Title: LOC776992, Uridine/cytidine kinase, Gallus gallus

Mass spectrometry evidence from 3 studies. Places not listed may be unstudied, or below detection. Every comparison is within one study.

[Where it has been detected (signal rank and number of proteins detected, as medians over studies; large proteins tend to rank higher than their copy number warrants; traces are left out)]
DT40 cells | no. 2300 of 5100 (2 studies, 1700 to 2900)
chondrogenic micromass culture | no. 3700 of 5900 (1 study)

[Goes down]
day 15 vs day 1 of chondrogenic culture [chondrogenic micromass cultures from chicken embryonic limb bud chondroprogenitor cells]: quantified only in Day 1 (n=3)